Pseudomonas aeruginosa Probable Resistance-Nodulation-Cell Division (RND) efflux transporter (PA0158)

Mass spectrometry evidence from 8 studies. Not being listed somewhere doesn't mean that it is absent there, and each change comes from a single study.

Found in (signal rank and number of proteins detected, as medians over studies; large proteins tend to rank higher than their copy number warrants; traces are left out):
  cultured cells (Pseudomonas aeruginosa with Pseudomonas phage WCHPA-P1): rank 1100 of 3400 (1 study)
  cultured cells: rank 1700 of 3800 (4 studies, 1400 to 2000)
  cultured cells (Pseudomonas aeruginosa with Pseudomonas phage phiKZ): rank 1700 of 3000 (2 studies, 1400 to 2000)

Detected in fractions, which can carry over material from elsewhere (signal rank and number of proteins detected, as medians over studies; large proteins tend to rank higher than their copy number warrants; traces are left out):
  cultured cells, membranes: rank 22 of 430 (1 study)
  cultured cells, extracellular vesicles: rank 40 of 1200 (1 study)

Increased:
  Pseudomonas aeruginosa clinical isolate LESB58 grown in cation-adjusted Mueller-Hinton broth | carbenicillin (4 h) vs untreated 4 h control | 15x (n=4)